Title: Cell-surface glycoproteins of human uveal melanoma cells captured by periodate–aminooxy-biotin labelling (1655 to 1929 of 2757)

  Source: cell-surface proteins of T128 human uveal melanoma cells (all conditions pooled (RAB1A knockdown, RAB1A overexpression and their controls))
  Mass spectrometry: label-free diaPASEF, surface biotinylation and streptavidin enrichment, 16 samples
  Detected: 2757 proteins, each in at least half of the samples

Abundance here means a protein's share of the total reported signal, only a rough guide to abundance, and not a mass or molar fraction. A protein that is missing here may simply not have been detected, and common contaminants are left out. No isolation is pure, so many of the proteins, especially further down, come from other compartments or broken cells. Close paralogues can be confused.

BIRC6: 80 ppm; COG7: 80 ppm; NUP133: 80 ppm; EIF2B5: 80 ppm; MRPL43: 80 ppm; ACO1: 80 ppm; NUDC: 80 ppm; ANXA11: 80 ppm; SAAL1: 80 ppm; MYCBP2: 80 ppm, detected in 13 of 16; GATAD2A: 80 ppm; AASS: 80 ppm; GLMN: 80 ppm; HSPB1: 80 ppm; DPY19L1: 80 ppm, detected in 15 of 16; GSTK1: 80 ppm.
ERCC6L: 80 ppm; LRIG1: 80 ppm; EXOC1: 79 ppm; MKRN2: 79 ppm; PHF5A: 79 ppm, detected in 15 of 16; AP1S1: 79 ppm, detected in 15 of 16; IGDCC4: 79 ppm; UBE3C: 79 ppm; AURKB: 79 ppm; NTN1: 79 ppm; ECI2: 79 ppm; EIF4ENIF1: 79 ppm, detected in 13 of 16; POLA1: 79 ppm; PPP2R5C: 78 ppm, detected in 15 of 16; TRAPPC1: 78 ppm; LETM1: 78 ppm.
GFUS: 78 ppm; PDS5A: 78 ppm; SERPINB1: 78 ppm; ARF3/ARF1: 78 ppm, detected in 15 of 16; GALNT2: 78 ppm, detected in 15 of 16; TCERG1: 78 ppm; PELP1: 78 ppm; TMCO1: 78 ppm, detected in 14 of 16; SEC63: 78 ppm; NRXN3: 78 ppm; PSMA6: 78 ppm, detected in 15 of 16; AMFR: 78 ppm; LPAR1: 78 ppm; LIFR: 78 ppm; USP19: 77 ppm; ACVR1: 77 ppm.
PMM2: 77 ppm; STUB1: 77 ppm; IMPDH1: 77 ppm; UBTF: 77 ppm, detected in 15 of 16; QSOX2: 77 ppm; TMTC3: 77 ppm; RANBP9: 77 ppm; BRAT1: 77 ppm; CSNK1E: 77 ppm; DCAF1: 77 ppm; PHB2: 77 ppm; ATP13A1: 77 ppm; ITFG1: 77 ppm; SGPL1: 77 ppm; USP11: 77 ppm; ANP32B: 77 ppm, detected in 14 of 16.
APOD: 76 ppm, detected in 13 of 16; CNTN1: 76 ppm; CIAO1: 76 ppm; NDUFB10: 76 ppm; BAG6: 76 ppm; ORC5: 76 ppm; ERP44: 76 ppm; COG8: 76 ppm; PPP1CA: 76 ppm; SNU13: 76 ppm; MRPS25: 76 ppm; ROBO2: 76 ppm; CDC123: 76 ppm; BTAF1: 75 ppm; RBM25: 75 ppm, detected in 14 of 16; NCDN: 75 ppm.
IFNAR2: 75 ppm; MRPL39: 75 ppm; FASTKD2: 75 ppm; CLCN3: 75 ppm; NOC4L: 75 ppm; DDX49: 75 ppm; MEPCE: 75 ppm; GCFC2: 75 ppm; ARPC2: 74 ppm; GPR89A/GPR89B: 74 ppm; ANAPC7: 74 ppm; MYO1D: 74 ppm; ELP2: 74 ppm; NRAS: 74 ppm; CCDC47: 74 ppm; UBA6: 74 ppm.
PDPR: 74 ppm, detected in 15 of 16; WBP2: 74 ppm, detected in 15 of 16; PUM2: 74 ppm, detected in 13 of 16; PRIM2: 74 ppm; EPB41: 74 ppm; BCLAF1: 74 ppm; PLXNA3: 74 ppm; GCDH: 73 ppm; DHRS7B: 73 ppm; WDHD1: 73 ppm; L1CAM: 73 ppm; MOGS: 73 ppm; SDC4: 73 ppm; SHMT1: 73 ppm; UBLCP1: 73 ppm, detected in 15 of 16; TOP1: 73 ppm.
VWA8: 73 ppm; PDLIM1: 73 ppm; MTR: 73 ppm; DOCK7: 73 ppm, detected in 15 of 16; TMEM117: 73 ppm; MTX1: 73 ppm; POLD3: 73 ppm; AOC1: 73 ppm; MGST1: 73 ppm, detected in 15 of 16; TRIP12: 73 ppm; OGN: 73 ppm; CARS1: 73 ppm; SCAF4: 73 ppm; VPS16: 73 ppm; GRB2: 73 ppm; NXN: 73 ppm.
CA8: 73 ppm; FDXR: 72 ppm, detected in 14 of 16; VRK1: 72 ppm; MAPK1: 72 ppm; ATP1A3: 72 ppm, detected in 15 of 16; NUMA1: 72 ppm; STXBP3: 72 ppm; TMEM11: 72 ppm; PTPA: 72 ppm, detected in 14 of 16; RBM4: 72 ppm; BLMH: 72 ppm, detected in 14 of 16; ASIC1: 72 ppm; ILF2: 72 ppm; DDB1: 72 ppm; LARP4: 72 ppm; KDM3B: 72 ppm.
CDKAL1: 71 ppm; ADAMTS1: 71 ppm; MRPS15: 71 ppm; VAMP7: 71 ppm; POP5: 71 ppm, detected in 15 of 16; MAGOH/MAGOHB: 71 ppm, detected in 15 of 16; AUP1: 71 ppm; ACSL1: 71 ppm; GTF2B: 71 ppm; IRAK1: 71 ppm; GBE1: 71 ppm; RPS13: 71 ppm; TTK: 71 ppm, detected in 15 of 16; ELAPOR2: 70 ppm; DIMT1: 70 ppm; SLC25A12: 70 ppm.
H1-4/H1-3/H1-2: 70 ppm, detected in 15 of 16; TXLNA: 70 ppm; VPS29: 70 ppm; PRPSAP1: 70 ppm; NUP98: 70 ppm; C15orf39: 70 ppm, detected in 15 of 16; XRN2: 70 ppm; THNSL1: 70 ppm, detected in 15 of 16; ITGA7: 70 ppm; NUP153: 70 ppm; NR2F1: 70 ppm; EIF2S1: 70 ppm; TRAPPC2L: 69 ppm, detected in 15 of 16; LRFN4: 69 ppm; RTCA: 69 ppm; PCYT1A: 69 ppm.
BABAM2: 69 ppm; MFN2: 69 ppm; TUBGCP3: 69 ppm; MAIP1: 69 ppm; INTS11: 69 ppm; UGDH: 69 ppm; SEC22B: 69 ppm; FAF1: 69 ppm; DERL1: 69 ppm, detected in 14 of 16; PSME2: 69 ppm; SRSF10: 69 ppm; JPT2: 69 ppm; GINS3: 69 ppm; FKBP4: 69 ppm; SCAF8: 69 ppm, detected in 14 of 16; DNPEP: 69 ppm.
LMF2: 69 ppm; RTF1: 69 ppm; RPRD1A: 69 ppm; POLR2A: 68 ppm, detected in 15 of 16; SBNO1: 68 ppm; PDLIM5: 68 ppm; MARCHF5: 68 ppm; ERO1A: 68 ppm; EXOC8: 68 ppm; USP14: 68 ppm; LRP8: 68 ppm; GTF3C3: 68 ppm; DDX56: 68 ppm, detected in 12 of 16; DDX23: 68 ppm; WASHC5: 68 ppm, detected in 13 of 16; SLC29A2: 68 ppm.
RMDN3: 68 ppm; PRTG: 68 ppm; LRRC8D: 68 ppm; LAS1L: 68 ppm; LEMD3: 68 ppm; GAK: 68 ppm; ACAA2: 68 ppm, detected in 15 of 16; DLD: 68 ppm; MRPL38: 68 ppm, detected in 15 of 16; MTOR: 68 ppm; HMCES: 68 ppm; COL4A2: 68 ppm; KLC1: 68 ppm; TFB2M: 67 ppm; CTSD: 67 ppm; EXOC3: 67 ppm.
GGA2: 67 ppm; KNTC1: 67 ppm; ARHGEF2: 67 ppm, detected in 15 of 16; ATL2: 67 ppm, detected in 14 of 16; UCKL1: 67 ppm; RNF114: 67 ppm; NOSIP: 67 ppm; HNRNPUL1: 67 ppm; RNMT: 67 ppm, detected in 14 of 16; TMEM223: 67 ppm; SEPTIN11: 67 ppm; EPHB3: 67 ppm; SDAD1: 67 ppm, detected in 13 of 16; PRRC2B: 67 ppm; CCAR1: 66 ppm, detected in 13 of 16; HSPA14: 66 ppm.
CIZ1: 66 ppm; PIK3R4: 66 ppm; TBCB: 66 ppm, detected in 15 of 16; DCAKD: 66 ppm; EXOSC6: 66 ppm; KPNA4: 66 ppm; TXLNG: 66 ppm, detected in 15 of 16; SMNDC1: 66 ppm; TFIP11: 66 ppm; CNOT9: 65 ppm; THOC6: 65 ppm; ARFGEF1: 65 ppm; RDH14: 65 ppm; ALDOA: 65 ppm; MIPEP: 65 ppm, detected in 15 of 16; SEC24B: 65 ppm.
PSMA3: 65 ppm; PCID2: 65 ppm; MGAT2: 65 ppm, detected in 15 of 16; VAPB: 64 ppm; NIT2: 64 ppm; HIP1R: 64 ppm; IVD: 64 ppm; EDC3: 64 ppm; UHRF1: 64 ppm, detected in 14 of 16; RNF128: 64 ppm; NUB1: 64 ppm; SYMPK: 64 ppm; NHLRC2: 64 ppm; MELTF: 64 ppm; PRTFDC1: 64 ppm, detected in 15 of 16; TNFRSF1A: 64 ppm, detected in 15 of 16.
MRPL50: 64 ppm, detected in 14 of 16; NLE1: 64 ppm; NSUN6: 64 ppm.